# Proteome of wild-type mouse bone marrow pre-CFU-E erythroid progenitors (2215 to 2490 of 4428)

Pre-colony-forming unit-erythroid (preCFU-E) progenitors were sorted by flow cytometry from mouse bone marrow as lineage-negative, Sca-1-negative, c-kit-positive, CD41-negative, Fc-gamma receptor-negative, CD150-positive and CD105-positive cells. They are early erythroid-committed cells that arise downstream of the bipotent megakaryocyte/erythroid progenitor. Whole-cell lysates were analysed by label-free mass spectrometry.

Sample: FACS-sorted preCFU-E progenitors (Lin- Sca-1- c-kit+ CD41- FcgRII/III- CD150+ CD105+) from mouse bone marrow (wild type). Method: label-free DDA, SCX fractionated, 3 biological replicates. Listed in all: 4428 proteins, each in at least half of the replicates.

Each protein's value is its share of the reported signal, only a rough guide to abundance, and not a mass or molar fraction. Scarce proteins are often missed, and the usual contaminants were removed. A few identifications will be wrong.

| symbol | description | amount (ppm) | found in |
| --- | --- | --- | --- |
| Exosc6 | Exosome complex component MTR3 | 35 | 3/3 |
| Scamp3 | Secretory carrier-associated membrane protein 3 | 35 | 3/3 |
| Bphl | Serine hydrolase BPHL | 35 | 3/3 |
| Gnl1 | Guanine nucleotide-binding protein-like 1 | 35 | 3/3 |
| Irgm1 | Immunity-related GTPase family M protein 1 | 35 | 3/3 |
| Zw10 | Centromere/kinetochore protein zw10 homolog | 35 | 3/3 |
| Fnta | Protein farnesyltransferase/geranylgeranyltransferase type-1 subunit alpha | 35 | 3/3 |
| Trim33 | E3 ubiquitin-protein ligase TRIM33 | 35 | 3/3 |
| Mrfap1 | MORF4 family-associated protein 1 | 35 | 3/3 |
| Erbin | Erbin | 35 | 3/3 |
| Arap1 | Arf-GAP with Rho-GAP domain, ANK repeat and PH domain-containing protein 1 | 35 | 3/3 |
| Cpsf4 | Cleavage and polyadenylation specificity factor subunit 4 | 35 | 3/3 |
| Lims1 | LIM and senescent cell antigen-like-containing domain protein 1 | 35 | 3/3 |
| Dus3l | tRNA-dihydrouridine(47) synthase [NAD(P)(+)]-like | 35 | 3/3 |
| Mccc1 | Methylcrotonoyl-CoA carboxylase subunit alpha, mitochondrial | 35 | 3/3 |
| Ivns1abp | Influenza virus NS1A-binding protein homolog | 35 | 3/3 |
| Icam2 | Intercellular adhesion molecule 2 | 35 | 3/3 |
| Tomm20 | Mitochondrial import receptor subunit TOM20 homolog | 35 | 3/3 |
| Rtn3 | Reticulon-3 | 35 | 2/3 |
| Htra2 | Serine protease HTRA2, mitochondrial | 35 | 3/3 |
| Atg4b | Cysteine protease ATG4B | 35 | 3/3 |
| Wdr48 | WD repeat-containing protein 48 | 35 | 3/3 |
| Nfya | Nuclear transcription factor Y subunit alpha | 35 | 3/3 |
| Kif2a | Kinesin-like protein KIF2A | 35 | 3/3 |
| Dock11 | Dedicator of cytokinesis protein 11 | 35 | 3/3 |
| Txndc9 | Thioredoxin domain-containing protein 9 | 35 | 3/3 |
| Plxnc1 | Plexin-C1 | 35 | 3/3 |
| Ap2m1 | AP-2 complex subunit mu | 35 | 3/3 |
| Fam162a | Protein FAM162A | 35 | 3/3 |
| Cetn2 | Centrin-2 | 35 | 3/3 |
| Grcc10 | Protein C10 | 35 | 3/3 |
| Polr1g | DNA-directed RNA polymerase I subunit RPA34 | 35 | 3/3 |
| Flnb | Filamin-B | 35 | 3/3 |
| Ncoa5 | Nuclear receptor coactivator 5 | 35 | 3/3 |
| Lrrc40 | Leucine-rich repeat-containing protein 40 | 35 | 3/3 |
| Gtf2e2 | General transcription factor IIE subunit 2 | 35 | 3/3 |
| Pole | DNA polymerase epsilon catalytic subunit A | 35 | 3/3 |
| Hgh1 | Protein HGH1 homolog | 35 | 3/3 |
| Rab3gap2 | Rab3 GTPase-activating protein non-catalytic subunit | 35 | 3/3 |
| Npl | N-acetylneuraminate lyase | 35 | 3/3 |
| Rpusd2 | Pseudouridylate synthase RPUSD2 | 35 | 3/3 |
| Tacc1 | Transforming acidic coiled-coil-containing protein 1 | 35 | 3/3 |
| Ints12 | Integrator complex subunit 12 | 35 | 3/3 |
| Dhx8 | ATP-dependent RNA helicase DHX8 | 35 | 3/3 |
| Mtr | Methionine synthase | 35 | 3/3 |
| Tor1aip1 | Torsin-1A-interacting protein 1 | 35 | 3/3 |
| Myo1g | Unconventional myosin-Ig | 35 | 3/3 |
| Rnf114 | E3 ubiquitin-protein ligase RNF114 | 35 | 3/3 |
| Babam2 | BRISC and BRCA1-A complex member 2 | 34 | 3/3 |
| Supt4h1b/Supt4h1a | Transcription elongation factor SPT4-B | 34 | 3/3 |
| Asf1a | Histone chaperone ASF1A | 34 | 3/3 |
| Mnat1 | CDK-activating kinase assembly factor MAT1 | 34 | 3/3 |
| Macf1 | Actin cross-linking family 7 | 34 | 3/3 |
| Mrpl15 | Large ribosomal subunit protein uL15m | 34 | 3/3 |
| Cstf2t | Cleavage stimulation factor subunit 2 tau variant | 34 | 3/3 |
| Gdi1 | Rab GDP dissociation inhibitor alpha | 34 | 3/3 |
| Utp11 | Probable U3 small nucleolar RNA-associated protein 11 | 34 | 3/3 |
| Kctd1 | BTB/POZ domain-containing protein KCTD1 | 34 | 3/3 |
| Atg3 | Ubiquitin-like-conjugating enzyme ATG3 | 34 | 3/3 |
| Ngly1 | Peptide-N(4)-(N-acetyl-beta-glucosaminyl)asparagine amidase | 34 | 3/3 |
| Polr1e | DNA-directed RNA polymerase I subunit RPA49 | 34 | 3/3 |
| Aldh7a1 | Alpha-aminoadipic semialdehyde dehydrogenase | 34 | 3/3 |
| Septin11 | Septin-11 | 34 | 3/3 |
| Nup160 | Nuclear pore complex protein Nup160 | 34 | 3/3 |
| Hdgfl2 | Hepatoma-derived growth factor-related protein 2 | 34 | 3/3 |
| Ehmt1 | Histone-lysine N-methyltransferase EHMT1 | 34 | 3/3 |
| Rap1gds1 | Rap1 GTPase-GDP dissociation stimulator 1 | 34 | 3/3 |
| Exosc2 | Exosome complex component RRP4 | 34 | 3/3 |
| Rbm42 | RNA-binding protein 42 | 34 | 3/3 |
| Sypl1 | Synaptophysin-like protein 1 | 34 | 3/3 |
| Mrpl49 | Large ribosomal subunit protein mL49 | 34 | 3/3 |
| Chaf1a | Chromatin assembly factor 1 subunit A | 34 | 3/3 |
| Rbpj | Recombining binding protein suppressor of hairless | 34 | 3/3 |
| Nek9 | Serine/threonine-protein kinase Nek9 | 34 | 3/3 |
| Niban2 | Protein Niban 2 | 34 | 3/3 |
| Smap1 | Stromal membrane-associated protein 1 | 34 | 3/3 |
| Ddx52 | Probable ATP-dependent RNA helicase DDX52 | 34 | 3/3 |
| Ddx49 | Probable ATP-dependent RNA helicase DDX49 | 34 | 3/3 |
| Ubash3a | Ubiquitin-associated and SH3 domain-containing protein A | 34 | 3/3 |
| Hgs | Hepatocyte growth factor-regulated tyrosine kinase substrate | 34 | 3/3 |
| Ddx41 | Probable ATP-dependent RNA helicase DDX41 | 34 | 3/3 |
| Rps19bp1 | Active regulator of SIRT1 | 34 | 3/3 |
| Rpe | Ribulose-phosphate 3-epimerase | 34 | 3/3 |
| Selenof | Selenoprotein F | 34 | 3/3 |
| Apmap | Adipocyte plasma membrane-associated protein | 34 | 3/3 |
| Syf2 | Pre-mRNA-splicing factor SYF2 | 34 | 3/3 |
| Rtn4 | Reticulon-4 | 34 | 3/3 |
| Mrps10 | Small ribosomal subunit protein uS10m | 34 | 3/3 |
| Comtd1 | Catechol O-methyltransferase domain-containing protein 1 | 34 | 3/3 |
| Ngp | Neutrophilic granule protein | 34 | 3/3 |
| Mrpl3 | Large ribosomal subunit protein uL3m | 34 | 3/3 |
| Tsg101 | Tumor susceptibility gene 101 protein | 33 | 3/3 |
| Gmppb | Mannose-1-phosphate guanylyltransferase catalytic subunit beta | 33 | 3/3 |
| Grk2 | Beta-adrenergic receptor kinase 1 | 33 | 3/3 |
| Stxbp3 | Syntaxin-binding protein 3 | 33 | 3/3 |
| Mrps25 | Small ribosomal subunit protein mS25 | 33 | 3/3 |
| Zbtb7a | Zinc finger and BTB domain-containing protein 7A | 33 | 3/3 |
| Crebbp | Histone lysine acetyltransferase CREBBP | 33 | 3/3 |
| Ttc1 | Tetratricopeptide repeat protein 1 | 33 | 3/3 |
| Nxt1 | NTF2-related export protein 1 | 33 | 3/3 |
| Dhx29 | ATP-dependent RNA helicase DHX29 | 33 | 3/3 |
| Gse1 | Genetic suppressor element 1 | 33 | 3/3 |
| Atp6v1c1 | V-type proton ATPase subunit C 1 | 33 | 3/3 |
| Noc2l | Nucleolar complex protein 2 homolog | 33 | 3/3 |
| Exosc1 | Exosome complex component CSL4 | 33 | 3/3 |
| Inpp5b | Type II inositol 1,4,5-trisphosphate 5-phosphatase | 33 | 3/3 |
| Unc13d | Protein unc-13 homolog D | 33 | 3/3 |
| Timm10 | Mitochondrial import inner membrane translocase subunit Tim10 | 33 | 3/3 |
| Ensa | Alpha-endosulfine | 33 | 3/3 |
| Upf2 | Regulator of nonsense transcripts 2 | 33 | 3/3 |
| S100a8 | Protein S100-A8 | 33 | 3/3 |
| Fkbp2 | Peptidyl-prolyl cis-trans isomerase FKBP2 | 33 | 3/3 |
| Ppox | Protoporphyrinogen oxidase | 33 | 3/3 |
| Thyn1 | Thymocyte nuclear protein 1 | 33 | 3/3 |
| Dimt1 | Dimethyladenosine transferase | 33 | 3/3 |
| Rexo4 | RNA exonuclease 4 | 33 | 3/3 |
| Ubl5 | Ubiquitin-like protein 5 | 33 | 3/3 |
| Anapc1 | Anaphase-promoting complex subunit 1 | 33 | 3/3 |
| Pmpca | Mitochondrial-processing peptidase subunit alpha | 33 | 3/3 |
| Il16 | Pro-interleukin-16 | 33 | 3/3 |
| Topbp1 | DNA topoisomerase 2-binding protein 1 | 33 | 3/3 |
| Bud23 | 18S rRNA (guanine-N(7))-methyltransferase | 33 | 3/3 |
| Osbpl9 | Oxysterol-binding protein-related protein 9 | 33 | 3/3 |
| Adprs | ADP-ribosylhydrolase ARH3 | 33 | 3/3 |
| Tfip11 | Tuftelin-interacting protein 11 | 33 | 3/3 |
| Polr2l | DNA-directed RNA polymerases I, II, and III subunit RPABC5 | 33 | 3/3 |
| Surf2 | Surfeit locus protein 2 | 32 | 3/3 |
| Prkag1 | 5'-AMP-activated protein kinase subunit gamma-1 | 32 | 3/3 |
| Zmat2 | Zinc finger matrin-type protein 2 | 32 | 3/3 |
| Srpra | Signal recognition particle receptor subunit alpha | 32 | 3/3 |
| Chd1 | Chromodomain-helicase-DNA-binding protein 1 | 32 | 3/3 |
| Dbi | Acyl-CoA-binding protein | 32 | 2/3 |
| Slc25a24 | Mitochondrial adenyl nucleotide antiporter SLC25A24 | 32 | 3/3 |
| Nop9 | Nucleolar protein 9 | 32 | 3/3 |
| Nhlrc2 | NHL repeat-containing protein 2 | 32 | 3/3 |
| Smarcal1 | SWI/SNF-related matrix-associated actin-dependent regulator of chromatin subfamily A-like protein 1 | 32 | 3/3 |
| Wdr6 | tRNA (34-2'-O)-methyltransferase regulator WDR6 | 32 | 3/3 |
| Tbcc | Tubulin-specific chaperone C | 32 | 3/3 |
| Virma | Protein virilizer homolog | 32 | 3/3 |
| Nisch | Nischarin | 32 | 3/3 |
| Mrps15 | Small ribosomal subunit protein uS15m | 32 | 3/3 |
| Timm23 | Mitochondrial import inner membrane translocase subunit Tim23 | 32 | 3/3 |
| Sephs2 | Selenide, water dikinase 2 | 32 | 3/3 |
| Nup43 | Nucleoporin Nup43 | 32 | 3/3 |
| Hexa | Beta-hexosaminidase subunit alpha | 32 | 3/3 |
| Atp6v1e1 | V-type proton ATPase subunit E 1 | 32 | 3/3 |
| Tfam | Transcription factor A, mitochondrial | 32 | 3/3 |
| Hsbp1 | Heat shock factor-binding protein 1 | 32 | 3/3 |
| RtcA | RNA 3'-terminal phosphate cyclase | 32 | 3/3 |
| Lsg1 | Large subunit GTPase 1 homolog | 32 | 3/3 |
| Ints9 | Integrator complex subunit 9 | 32 | 3/3 |
| Tdrd3 | Tudor domain-containing protein 3 | 32 | 3/3 |
| Abraxas2 | BRISC complex subunit Abraxas 2 | 32 | 3/3 |
| Ube2e1 | Ubiquitin-conjugating enzyme E2 E1 | 32 | 3/3 |
| Pole3 | DNA polymerase epsilon subunit 3 | 32 | 3/3 |
| Golga3 | Golgin subfamily A member 3 | 32 | 3/3 |
| Mrps5 | Small ribosomal subunit protein uS5m | 32 | 3/3 |
| Sun2 | SUN domain-containing protein 2 | 31 | 3/3 |
| Lxn | Latexin | 31 | 3/3 |
| Gga2 | ADP-ribosylation factor-binding protein GGA2 | 31 | 3/3 |
| Mrps17 | Small ribosomal subunit protein uS17m | 31 | 3/3 |
| Dtd1 | D-aminoacyl-tRNA deacylase 1 | 31 | 3/3 |
| Gltp | Glycolipid transfer protein | 31 | 3/3 |
| Chmp5 | Charged multivesicular body protein 5 | 31 | 3/3 |
| Guk1 | Guanylate kinase | 31 | 3/3 |
| Ppp2r5c | Serine/threonine-protein phosphatase 2A 56 kDa regulatory subunit gamma isoform | 31 | 3/3 |
| Agps | Alkyldihydroxyacetonephosphate synthase, peroxisomal | 31 | 3/3 |
| Prkra | Interferon-inducible double-stranded RNA-dependent protein kinase activator A | 31 | 3/3 |
| Uhrf2 | E3 ubiquitin-protein ligase UHRF2 | 31 | 3/3 |
| Bag5 | BAG family molecular chaperone regulator 5 | 31 | 3/3 |
| Tfdp1 | Transcription factor Dp-1 | 31 | 3/3 |
| Pole4 | DNA polymerase epsilon subunit 4 | 31 | 3/3 |
| Armc10 | Armadillo repeat-containing protein 10 | 31 | 3/3 |
| Ramac | RNA guanine-N7 methyltransferase activating subunit | 31 | 3/3 |
| Vezf1 | Vascular endothelial zinc finger 1 | 31 | 3/3 |
| Oga | Protein O-GlcNAcase | 31 | 3/3 |
| Hsdl2 | Hydroxysteroid dehydrogenase-like protein 2 | 31 | 3/3 |
| Ube4b | Ubiquitin conjugation factor E4 B | 31 | 3/3 |
| Lrpap1 | Alpha-2-macroglobulin receptor-associated protein | 31 | 3/3 |
| Agfg1 | Arf-GAP domain and FG repeat-containing protein 1 | 31 | 3/3 |
| Adss1 | Adenylosuccinate synthetase isozyme 1 | 31 | 3/3 |
| Ufc1 | Ubiquitin-fold modifier-conjugating enzyme 1 | 31 | 3/3 |
| Terf2 | Telomeric repeat-binding factor 2 | 31 | 3/3 |
| Plscr1 | Phospholipid scramblase 1 | 31 | 3/3 |
| Vrk3 | Serine/threonine-protein kinase VRK3 | 31 | 3/3 |
| Polr1b | DNA-directed RNA polymerase I subunit RPA2 | 31 | 3/3 |
| Slu7 | Pre-mRNA-splicing factor SLU7 | 31 | 3/3 |
| Aldh4a1 | Delta-1-pyrroline-5-carboxylate dehydrogenase, mitochondrial | 31 | 3/3 |
| Srek1 | Splicing regulatory glutamine/lysine-rich protein 1 | 31 | 3/3 |
| Cbfb | Core-binding factor subunit beta | 31 | 3/3 |
| Paxbp1 | PAX3- and PAX7-binding protein 1 | 31 | 3/3 |
| Apaf1 | Apoptotic protease-activating factor 1 | 31 | 3/3 |
| Nol11 | Nucleolar protein 11 | 31 | 3/3 |
| Psmb9 | Proteasome subunit beta type-9 | 30 | 3/3 |
| Ndufs7 | NADH dehydrogenase [ubiquinone] iron-sulfur protein 7, mitochondrial | 30 | 3/3 |
| Exoc7 | Exocyst complex component 7 | 30 | 3/3 |
| Exoc2 | Exocyst complex component 2 | 30 | 3/3 |
| Vps28 | Vacuolar protein sorting-associated protein 28 homolog | 30 | 3/3 |
| Lamtor2 | Ragulator complex protein LAMTOR2 | 30 | 3/3 |
| Pgam5 | Serine/threonine-protein phosphatase PGAM5, mitochondrial | 30 | 3/3 |
| Setd2 | Histone-lysine N-methyltransferase SETD2 | 30 | 3/3 |
| Polr2d | DNA-directed RNA polymerase II subunit RPB4 | 30 | 3/3 |
| Herc4 | Probable E3 ubiquitin-protein ligase HERC4 | 30 | 3/3 |
| Pgm2l1 | Glucose 1,6-bisphosphate synthase | 30 | 3/3 |
| Dtl | Denticleless protein homolog | 30 | 3/3 |
| Arf6 | ADP-ribosylation factor 6 | 30 | 3/3 |
| Nedd1 | Protein NEDD1 | 30 | 3/3 |
| Ddx54 | ATP-dependent RNA helicase DDX54 | 30 | 3/3 |
| Aspscr1 | Tether containing UBX domain for GLUT4 | 30 | 3/3 |
| Acot9/Acot10 | Acyl-coenzyme A thioesterase 9, mitochondrial | 30 | 3/3 |
| Prrc1 | Protein PRRC1 | 30 | 3/3 |
| Cul2 | Cullin-2 | 30 | 3/3 |
| Naa25 | N-alpha-acetyltransferase 25, NatB auxiliary subunit | 30 | 3/3 |
| Stk24 | Serine/threonine-protein kinase 24 | 30 | 3/3 |
| Atg7 | Ubiquitin-like modifier-activating enzyme ATG7 | 30 | 3/3 |
| Cks2 | Cyclin-dependent kinases regulatory subunit 2 | 30 | 3/3 |
| Gnpnat1 | Glucosamine 6-phosphate N-acetyltransferase | 30 | 3/3 |
| Gcsh | Glycine cleavage system H protein, mitochondrial | 30 | 3/3 |
| Mrrf | Ribosome-recycling factor, mitochondrial | 30 | 3/3 |
| Ubqln2 | Ubiquilin-2 | 30 | 3/3 |
| Naf1 | H/ACA ribonucleoprotein complex non-core subunit NAF1 | 30 | 3/3 |
| Gtf3c1 | General transcription factor 3C polypeptide 1 | 30 | 3/3 |
| Rbm6 | RNA binding motif protein 6 | 30 | 3/3 |
| Lzic | Protein LZIC | 30 | 3/3 |
| Washc2 | WASH complex subunit 2 | 30 | 3/3 |
| Aldh6a1 | Methylmalonate-semialdehyde/malonate-semialdehyde dehydrogenase [acylating], mitochondrial | 30 | 3/3 |
| Chek1 | Serine/threonine-protein kinase Chk1 | 30 | 3/3 |
| Mrpl40 | Large ribosomal subunit protein mL40 | 30 | 3/3 |
| Rrm2 | Ribonucleoside-diphosphate reductase subunit M2 | 30 | 3/3 |
| Lsm14a | Protein LSM14 homolog A | 30 | 3/3 |
| Ubxn1 | UBX domain-containing protein 1 | 30 | 3/3 |
| Dffa | DNA fragmentation factor subunit alpha | 30 | 3/3 |
| Mettl13 | eEF1A lysine and N-terminal methyltransferase | 30 | 3/3 |
| Ndufa11 | NADH dehydrogenase [ubiquinone] 1 alpha subcomplex subunit 11 | 30 | 3/3 |
| Arfgef2 | Brefeldin A-inhibited guanine nucleotide-exchange protein 2 | 30 | 3/3 |
| Ctbp2 | C-terminal-binding protein 2 | 29 | 3/3 |
| Rnf2 | E3 ubiquitin-protein ligase RING2 | 29 | 3/3 |
| Rbbp5 | Retinoblastoma-binding protein 5 | 29 | 3/3 |
| Daxx | Death domain-associated protein 6 | 29 | 3/3 |
| Uba7 | Ubiquitin-like modifier-activating enzyme 7 | 29 | 3/3 |
| Bid | BH3-interacting domain death agonist | 29 | 3/3 |
| Stt3a | Dolichyl-diphosphooligosaccharide--protein glycosyltransferase subunit STT3A | 29 | 3/3 |
| Snx27 | Sorting nexin-27 | 29 | 3/3 |
| Kpna1 | Importin subunit alpha-5 | 29 | 3/3 |
| Casp6 | Caspase-6 | 29 | 3/3 |
| Nsd3 | Histone-lysine N-methyltransferase NSD3 | 29 | 3/3 |
| Vps26a | Vacuolar protein sorting-associated protein 26A | 29 | 3/3 |
| Rbm7 | RNA-binding protein 7 | 29 | 3/3 |
| Tma16 | Translation machinery-associated protein 16 | 29 | 3/3 |
| Gata2 | Endothelial transcription factor GATA-2 | 29 | 3/3 |
| Zmym3 | Zinc finger MYM-type protein 3 | 29 | 3/3 |
| Mrps30 | Large ribosomal subunit protein mL65 | 29 | 3/3 |
| Scrib | Protein scribble homolog | 29 | 3/3 |
| Mrpl4 | Large ribosomal subunit protein uL4m | 29 | 3/3 |
| Tsc22d1 | TSC22 domain family protein 1 | 29 | 3/3 |
| Ap3d1 | AP-3 complex subunit delta-1 | 29 | 3/3 |
| Ctsa | Lysosomal protective protein | 29 | 3/3 |
| Ctnna1 | Catenin alpha-1 | 29 | 3/3 |
| Thoc5 | THO complex subunit 5 homolog | 29 | 3/3 |
| Chd1l | Chromodomain-helicase-DNA-binding protein 1-like | 29 | 3/3 |
| Saal1 | Protein SAAL1 | 29 | 3/3 |
| Rbl1 | Retinoblastoma-like protein 1 | 29 | 3/3 |
| Rock2 | Rho-associated protein kinase 2 | 29 | 3/3 |
| Cep131 | Centrosomal protein of 131 kDa | 29 | 3/3 |
| Plcl2 | Inactive phospholipase C-like protein 2 | 29 | 3/3 |
| Rai1 | Retinoic acid-induced protein 1 | 29 | 3/3 |
| Ppp6r3 | Serine/threonine-protein phosphatase 6 regulatory subunit 3 | 29 | 3/3 |
| Tm9sf4 | Transmembrane 9 superfamily member 4 | 29 | 3/3 |
| Clpp | ATP-dependent Clp protease proteolytic subunit, mitochondrial | 29 | 3/3 |
| Ints11 | Integrator complex subunit 11 | 29 | 3/3 |
| Ykt6 | Synaptobrevin homolog YKT6 | 29 | 3/3 |
| Itsn2 | Intersectin-2 | 29 | 3/3 |
| Nelfa | Negative elongation factor A | 28 | 3/3 |
| Prune1 | Exopolyphosphatase PRUNE1 | 28 | 3/3 |
| Hexb | Beta-hexosaminidase subunit beta | 28 | 3/3 |
| Ubqln4 | Ubiquilin-4 | 28 | 3/3 |